# nsun-1 (26S rRNA (cytosine-C(5))-methyltransferase nsun-1), Caenorhabditis elegans

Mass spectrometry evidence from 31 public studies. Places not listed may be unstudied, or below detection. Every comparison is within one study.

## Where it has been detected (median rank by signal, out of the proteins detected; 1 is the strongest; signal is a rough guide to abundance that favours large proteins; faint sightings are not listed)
* gonad [rank 240 of 2500 (1 study)]
* young adult [rank 530 of 3000 (4 studies, 430 to 700)]
* whole animal [rank 770 of 4700 (4 studies, 680 to 910)]
* whole body [rank 840 of 5100 (9 studies, middle half 670 to 1200)]
* whole organism [rank 780 of 3800 (7 studies, 510 to 950)]
* larva [rank 810 of 3300 (1 study)]
* adult worm [rank 670 of 2100 (1 study)]
* L4 larva [rank 920 of 3800 (2 studies, 890 to 950)]
* germline [rank 450 of 720 (1 study)]
* gravid adult [rank 1000 of 3400 (1 study)]
* intestine [rank 1100 of 2100 (1 study)]
* dauer larva [rank 2000 of 3100 (1 study)]

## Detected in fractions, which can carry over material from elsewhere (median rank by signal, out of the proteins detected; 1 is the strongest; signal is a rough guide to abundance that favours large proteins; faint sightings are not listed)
* whole animal, polysomes [rank 320 of 2900 (1 study)]
* whole animal, insoluble fraction [rank 430 of 3900 (1 study)]
* L4 larva, mitochondria [rank 680 of 5900 (1 study)]
* whole-animal lysate, soluble fraction [rank 1100 of 4000 (1 study)]

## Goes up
* single whole adult Caenorhabditis elegans worms; adult day 10 vs adult day 5: 1.6× (n=10)
* whole daf-2(e1370) mutant Caenorhabditis elegans larvae; L3 larvae (exiting dauer) vs dauer larvae: 14× (n=3)
* insoluble fraction of lysate from non-synchronized hsp-17 deletion Caenorhabditis elegans heated at 37 °C; added Hsp16.2 vs no added chaperone: 8× (n=4)
* whole adult Caenorhabditis elegans worms fed E. coli HT115; ncl-1 RNAi vs control RNAi at adult day 2: 1.8× (n=5)
* whole adult Caenorhabditis elegans worms fed E. coli HT115; ncl-1 RNAi vs control RNAi at adult day 6: 2.4× (n=5)
* whole adult Caenorhabditis elegans worms fed E. coli HT115; ncl-1 RNAi vs control RNAi at adult day 12: 3.2× (n=5)

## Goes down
* single whole adult Caenorhabditis elegans worms; adult day 5 vs adult day 1: 1.7× (n=11)
* whole adult C. elegans worms; day 5 vs day 1 of adulthood, wild type: 2× (n=4)
* whole adult C. elegans worms; day 15 vs day 1 of adulthood, wild type: 1.6× (n=4)
* whole adult C. elegans worms; daf-2(e1370) vs wild type, both at day 15 of adulthood: 2.9× (n=4)
* whole adult Caenorhabditis elegans worms fed E. coli HT115; adult day 12 vs adult day 2, both control RNAi: 2.3× (n=5)

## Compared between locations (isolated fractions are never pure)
* Caenorhabditis elegans; gonad vs intestine, single-worm tissue: 7.8× higher (n=6)
* Caenorhabditis elegans; gonad vs intestine, tissue pooled from five worms: 3× higher (n=4)
* Caenorhabditis elegans; gonad vs intestine: 7.4× higher (n=3)